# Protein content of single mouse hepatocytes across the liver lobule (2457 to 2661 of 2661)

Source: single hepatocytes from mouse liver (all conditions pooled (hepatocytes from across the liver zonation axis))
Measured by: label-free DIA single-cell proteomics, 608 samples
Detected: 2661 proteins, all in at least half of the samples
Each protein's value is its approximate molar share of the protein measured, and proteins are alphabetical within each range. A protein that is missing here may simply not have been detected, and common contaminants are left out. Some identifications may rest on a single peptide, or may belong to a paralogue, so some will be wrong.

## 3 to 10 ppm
{"gene": "Acacb", "description": "Acetyl-CoA carboxylase 2"}
{"gene": "Agmo", "description": "Alkylglycerol monooxygenase"}
{"gene": "Arhgef12", "description": "Rho guanine nucleotide exchange factor 12"}
{"gene": "Atl1", "description": "Atlastin-1"}
{"gene": "Bsdc1", "description": "BSD domain-containing protein 1"}
{"gene": "Cadm1", "description": "Cell adhesion molecule 1"}
{"gene": "Cnpy3", "description": "Protein canopy homolog 3"}
{"gene": "Cstf3", "description": "Cleavage stimulation factor subunit 3"}
{"gene": "Cyp2c55", "description": "Cytochrome P450 2C55"}
{"gene": "Dcaf8", "description": "DDB1- and CUL4-associated factor 8"}
{"gene": "Ddx18", "description": "ATP-dependent RNA helicase DDX18"}
{"gene": "Dnajc28", "description": "DnaJ homolog subfamily C member 28"}
{"gene": "Dpy19l1", "description": "Protein C-mannosyl-transferase DPY19L1"}
{"gene": "Dtd1", "description": "D-aminoacyl-tRNA deacylase 1"}
{"gene": "Dut", "description": "Deoxyuridine 5'-triphosphate nucleotidohydrolase"}
{"gene": "Dync1i2", "description": "Cytoplasmic dynein 1 intermediate chain 2"}
{"gene": "Elac2", "description": "Zinc phosphodiesterase ELAC protein 2"}
{"gene": "Esrp2", "description": "Epithelial splicing regulatory protein 2"}
{"gene": "Esyt1", "description": "Extended synaptotagmin-1"}
{"gene": "Etfbkmt", "description": "Electron transfer flavoprotein beta subunit lysine methyltransferase"}
{"gene": "Gatad2a", "description": "Transcriptional repressor p66 alpha"}
{"gene": "Ggt6", "description": "Glutathione hydrolase 6"}
{"gene": "Hdac1", "description": "Histone deacetylase 1"}
{"gene": "Il1rap", "description": "Interleukin-1 receptor accessory protein"}
{"gene": "Larp7", "description": "La-related protein 7"}
{"gene": "Ldlrap1", "description": "Low density lipoprotein receptor adapter protein 1"}
{"gene": "Lpp", "description": "Lipoma-preferred partner homolog"}
{"gene": "Mrpl23", "description": "Large ribosomal subunit protein uL23m"}
{"gene": "Mul1", "description": "Mitochondrial ubiquitin ligase activator of NFKB 1"}
{"gene": "Mycs", "description": "Protein S-Myc"}
{"gene": "Noc2l", "description": "Nucleolar complex protein 2 homolog"}
{"gene": "Nop16", "description": "Nucleolar protein 16"}
{"gene": "Npc1", "description": "NPC intracellular cholesterol transporter 1"}
{"gene": "Nup107", "description": "Nuclear pore complex protein Nup107"}
{"gene": "Pdcd11", "description": "Protein RRP5 homolog"}
{"gene": "Pde3b", "description": "cGMP-inhibited 3',5'-cyclic phosphodiesterase 3B"}
{"gene": "Pigu", "description": "GPI-anchor transamidase component PIGU"}
{"gene": "Plekha6", "description": "Pleckstrin homology domain-containing family A member 6"}
{"gene": "Purb", "description": "Transcriptional regulator protein Pur-beta"}
{"gene": "Rint1", "description": "RAD50-interacting protein 1"}
{"gene": "Rps19bp1", "description": "Active regulator of SIRT1"}
{"gene": "Scap", "description": "Sterol regulatory element-binding protein cleavage-activating protein"}
{"gene": "Sirt4", "description": "NAD-dependent protein lipoamidase sirtuin-4, mitochondrial"}
{"gene": "Slc12a7", "description": "Solute carrier family 12 member 7"}
{"gene": "Slc9a6", "description": "Sodium/hydrogen exchanger 6"}
{"gene": "Thnsl1", "description": "Threonine synthase-like 1"}
{"gene": "Thoc3", "description": "THO complex subunit 3"}
{"gene": "Tns2", "description": "Tensin-2"}
{"gene": "Tom1", "description": "Target of Myb1 membrane trafficking protein"}
{"gene": "Trmu", "description": "Mitochondrial tRNA-specific 2-thiouridylase 1"}
{"gene": "Tyw1", "description": "S-adenosyl-L-methionine-dependent tRNA 4-demethylwyosine synthase TYW1"}
{"gene": "Vps45", "description": "Vacuolar protein sorting-associated protein 45"}

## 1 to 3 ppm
{"gene": "Abca1", "name": "Phospholipid-transporting ATPase ABCA1"}
{"gene": "Abcd1", "name": "ATP-binding cassette sub-family D member 1"}
{"gene": "Alg9", "name": "Alpha-1,2-mannosyltransferase ALG9"}
{"gene": "Angel2", "name": "Protein angel homolog 2"}
{"gene": "Aox3", "name": "Aldehyde oxidase 3"}
{"gene": "Aqr", "name": "RNA helicase aquarius"}
{"gene": "Atp6v1c1", "name": "V-type proton ATPase subunit C 1"}
{"gene": "Atp9b", "name": "Probable phospholipid-transporting ATPase IIB"}
{"gene": "Bcas2", "name": "Pre-mRNA-splicing factor SPF27"}
{"gene": "Bfar", "name": "Bifunctional apoptosis regulator"}
{"gene": "Bltp2", "name": "Bridge-like lipid transfer protein family member 2"}
{"gene": "Bop1", "name": "Ribosome biogenesis protein BOP1"}
{"gene": "Bysl", "name": "Bystin"}
{"gene": "Card19", "name": "Caspase recruitment domain-containing protein 19"}
{"gene": "Ccz1", "name": "Vacuolar fusion protein CCZ1 homolog"}
{"gene": "Cd302", "name": "CD302 antigen"}
{"gene": "Cdkal1", "name": "Threonylcarbamoyladenosine tRNA methylthiotransferase"}
{"gene": "Cebpb", "name": "CCAAT/enhancer-binding protein beta"}
{"gene": "Cept1", "name": "Choline/ethanolaminephosphotransferase 1"}
{"gene": "Chchd6", "name": "MICOS complex subunit Mic25"}
{"gene": "Chd4", "name": "Chromodomain-helicase-DNA-binding protein 4"}
{"gene": "Clip1", "name": "CAP-Gly domain-containing linker protein 1"}
{"gene": "Colec12", "name": "Collectin-12"}
{"gene": "Cpn1", "name": "Carboxypeptidase N catalytic chain"}
{"gene": "Cpsf1", "name": "Cleavage and polyadenylation specificity factor subunit 1"}
{"gene": "Ctbs", "name": "Di-N-acetylchitobiase"}
{"gene": "Ctsh", "name": "Pro-cathepsin H"}
{"gene": "Cyfip1", "name": "Cytoplasmic FMR1-interacting protein 1"}
{"gene": "Dars2", "name": "Aspartate--tRNA ligase, mitochondrial"}
{"gene": "Ddx41", "name": "Probable ATP-dependent RNA helicase DDX41"}
{"gene": "Ddx54", "name": "ATP-dependent RNA helicase DDX54"}
{"gene": "Dhrs13", "name": "Dehydrogenase/reductase SDR family member 13"}
{"gene": "Dnajb14", "name": "DnaJ homolog subfamily B member 14"}
{"gene": "Eif4g3", "name": "Eukaryotic translation initiation factor 4 gamma 3"}
{"gene": "Elmo3", "name": "Engulfment and cell motility protein 3"}
{"gene": "Eloa", "name": "Elongin-A"}
{"gene": "Erbb3", "name": "Receptor tyrosine-protein kinase erbB-3"}
{"gene": "F11", "name": "Coagulation factor XI"}
{"gene": "Fam83h", "name": "Protein FAM83H"}
{"gene": "Fastkd2", "name": "FAST kinase domain-containing protein 2, mitochondrial"}
{"gene": "Fastkd5", "name": "FAST kinase domain-containing protein 5, mitochondrial"}
{"gene": "Fbxw2", "name": "F-box/WD repeat-containing protein 2"}
{"gene": "Galnt2", "name": "Polypeptide N-acetylgalactosaminyltransferase 2"}
{"gene": "Gbf1", "name": "Golgi-specific brefeldin A-resistance guanine nucleotide exchange factor 1"}
{"gene": "Ghdc", "name": "GH3 domain-containing protein"}
{"gene": "Gimd1", "name": "GTPase IMAP family member GIMD1"}
{"gene": "Glg1", "name": "Golgi apparatus protein 1"}
{"gene": "Gpr89", "name": "Golgi pH regulator"}
{"gene": "Gsn", "name": "Gelsolin"}
{"gene": "Hcfc1", "name": "Host cell factor 1"}
{"gene": "Hycc2", "name": "Hyccin 2"}
{"gene": "Insr", "name": "Insulin receptor"}
{"gene": "Ints11", "name": "Integrator complex subunit 11"}
{"gene": "Ints3", "name": "Integrator complex subunit 3"}
{"gene": "Itpr2", "name": "Inositol 1,4,5-trisphosphate-gated calcium channel ITPR2"}
{"gene": "Kank2", "name": "KN motif and ankyrin repeat domain-containing protein 2"}
{"gene": "Kif13a", "name": "Kinesin-like protein KIF13A"}
{"gene": "Kif1c", "name": "Kinesin-like protein KIF1C"}
{"gene": "Krtcap2", "name": "Dolichyl-diphosphooligosaccharide--protein glycosyltransferase subunit KCP2"}
{"gene": "Lemd2", "name": "LEM domain-containing protein 2"}
{"gene": "Lmf2", "name": "Lipase maturation factor 2"}
{"gene": "Lyar", "name": "Cell growth-regulating nucleolar protein"}
{"gene": "Maco1", "name": "Macoilin"}
{"gene": "Mak16", "name": "Protein MAK16 homolog"}
{"gene": "Man2b2", "name": "Epididymis-specific alpha-mannosidase"}
{"gene": "Mars2", "name": "Methionine--tRNA ligase, mitochondrial"}
{"gene": "Mfsd1", "name": "Lysosomal dipeptide transporter MFSD1"}
{"gene": "Miga2", "name": "Mitoguardin 2"}
{"gene": "Mphosph6", "name": "M-phase phosphoprotein 6"}
{"gene": "Mrm3", "name": "rRNA methyltransferase 3, mitochondrial"}
{"gene": "Myadm", "name": "Myeloid-associated differentiation marker"}
{"gene": "Ncbp3", "name": "Nuclear cap-binding protein subunit 3"}
{"gene": "Nccrp1", "name": "F-box only protein 50"}
{"gene": "Ndst1", "name": "Bifunctional heparan sulfate N-deacetylase/N-sulfotransferase 1"}
{"gene": "Nherf2", "name": "Na(+)/H(+) exchange regulatory cofactor NHE-RF2"}
{"gene": "Nsun4", "name": "5-cytosine rRNA methyltransferase NSUN4"}
{"gene": "Nup160", "name": "Nuclear pore complex protein Nup160"}
{"gene": "Nup214", "name": "Nuclear pore complex protein Nup214"}
{"gene": "Nup50", "name": "Nuclear pore complex protein Nup50"}
{"gene": "Nup85", "name": "Nuclear pore complex protein Nup85"}
{"gene": "Osbpl9", "name": "Oxysterol-binding protein-related protein 9"}
{"gene": "Otud7a", "name": "OTU domain-containing protein 7A"}
{"gene": "Pdzd8", "name": "PDZ domain-containing protein 8"}
{"gene": "Pik3c2a", "name": "Phosphatidylinositol 4-phosphate 3-kinase C2 domain-containing subunit alpha"}
{"gene": "Pkp4", "name": "Plakophilin-4"}
{"gene": "Polr2a", "name": "DNA-directed RNA polymerase II subunit RPB1"}
{"gene": "Ppan", "name": "Suppressor of SWI4 1 homolog"}
{"gene": "Ppp1cc", "name": "Serine/threonine-protein phosphatase PP1-gamma catalytic subunit"}
{"gene": "Ppp1r10", "name": "Serine/threonine-protein phosphatase 1 regulatory subunit 10"}
{"gene": "Prkd3", "name": "Serine/threonine-protein kinase D3"}
{"gene": "Psen1", "name": "Presenilin-1"}
{"gene": "Ptprd", "name": "Receptor-type tyrosine-protein phosphatase delta"}
{"gene": "Pum3", "name": "Pumilio homolog 3"}
{"gene": "Q9D9H8", "name": "Mitochondrial protein C2orf69 homolog"}
{"gene": "Ranbp10", "name": "Ran-binding protein 10"}
{"gene": "Rbm28", "name": "RNA-binding protein 28"}
{"gene": "Reps1", "name": "RalBP1-associated Eps domain-containing protein 1"}
{"gene": "Rnf149", "name": "E3 ubiquitin-protein ligase RNF149"}
{"gene": "Rprd1b", "name": "Regulation of nuclear pre-mRNA domain-containing protein 1B"}
{"gene": "Rras", "name": "Ras-related protein R-Ras"}
{"gene": "Rrp12", "name": "RRP12-like protein"}
{"gene": "S1pr1", "name": "Sphingosine 1-phosphate receptor 1"}
{"gene": "Scaf4", "name": "SR-related and CTD-associated factor 4"}
{"gene": "Sdc1", "name": "Syndecan-1"}
{"gene": "Sf3b4", "name": "Splicing factor 3B subunit 4"}
{"gene": "Siae", "name": "Sialate O-acetylesterase"}
{"gene": "Sike1", "name": "Suppressor of IKBKE 1"}
{"gene": "Sirt3", "name": "NAD-dependent protein deacetylase sirtuin-3"}
{"gene": "Slc30a10", "name": "Calcium/manganese antiporter SLC30A10"}
{"gene": "Slc30a5", "name": "Proton-coupled zinc antiporter SLC30A5"}
{"gene": "Slc38a10", "name": "Solute carrier family 38 member 10"}
{"gene": "Slc4a4", "name": "Electrogenic sodium bicarbonate cotransporter 1"}
{"gene": "Slmap", "name": "Sarcolemmal membrane-associated protein"}
{"gene": "Smarca2", "name": "SWI/SNF-related matrix-associated actin-dependent regulator of chromatin subfamily A member 2"}
{"gene": "Sos1", "name": "Son of sevenless homolog 1"}
{"gene": "St6gal1", "name": "Beta-galactoside alpha-2,6-sialyltransferase 1"}
{"gene": "Stx16", "name": "Syntaxin-16"}
{"gene": "Stx7", "name": "Syntaxin-7"}
{"gene": "Sumf1", "name": "Formylglycine-generating enzyme"}
{"gene": "Sumf2", "name": "Inactive C-alpha-formylglycine-generating enzyme 2"}
{"gene": "Sun2", "name": "SUN domain-containing protein 2"}
{"gene": "Supt5h", "name": "Transcription elongation factor SPT5"}
{"gene": "Sympk", "name": "Symplekin"}
{"gene": "Tamm41", "name": "Phosphatidate cytidylyltransferase, mitochondrial"}
{"gene": "Tbl3", "name": "Transducin beta-like protein 3"}
{"gene": "Tex2", "name": "Testis-expressed protein 2"}
{"gene": "Tfb2m", "name": "Dimethyladenosine transferase 2, mitochondrial"}
{"gene": "Thoc2", "name": "THO complex subunit 2"}
{"gene": "Thoc5", "name": "THO complex subunit 5 homolog"}
{"gene": "Timm10b", "name": "Mitochondrial import inner membrane translocase subunit Tim10 B"}
{"gene": "Tlcd2", "name": "TLC domain-containing protein 2"}
{"gene": "Tm9sf1", "name": "Transmembrane 9 superfamily member 1"}
{"gene": "Tmem245", "name": "Transmembrane protein 245"}
{"gene": "Tmtc3", "name": "Protein O-mannosyl-transferase TMTC3"}
{"gene": "Tollip", "name": "Toll-interacting protein"}
{"gene": "Tpcn1", "name": "Two pore calcium channel protein 1"}
{"gene": "Trappc12", "name": "Trafficking protein particle complex subunit 12"}
{"gene": "Ttc41", "name": "Tetratricopeptide repeat protein 41"}
{"gene": "Ube2j1", "name": "Ubiquitin-conjugating enzyme E2 J1"}
{"gene": "Ubxn4", "name": "UBX domain-containing protein 4"}
{"gene": "Usp39", "name": "Ubiquitin carboxyl-terminal hydrolase 39"}
{"gene": "Utp15", "name": "U3 small nucleolar RNA-associated protein 15 homolog"}
{"gene": "Utp18", "name": "U3 small nucleolar RNA-associated protein 18 homolog"}
{"gene": "Vrk3", "name": "Serine/threonine-protein kinase VRK3"}
{"gene": "Wdr33", "name": "pre-mRNA 3' end processing protein WDR33"}
{"gene": "Wdr48", "name": "WD repeat-containing protein 48"}
{"gene": "Wtap", "name": "Pre-mRNA-splicing regulator WTAP"}
{"gene": "Xab2", "name": "Pre-mRNA-splicing factor SYF1"}
{"gene": "Xpnpep1", "name": "Xaa-Pro aminopeptidase 1"}
{"gene": "Zc3h14", "name": "Zinc finger CCCH domain-containing protein 14"}
{"gene": "Zdhhc5", "name": "Palmitoyltransferase ZDHHC5"}
{"gene": "Zhx3", "name": "Zinc fingers and homeoboxes protein 3"}
{"gene": "Zw10", "name": "Centromere/kinetochore protein zw10 homolog"}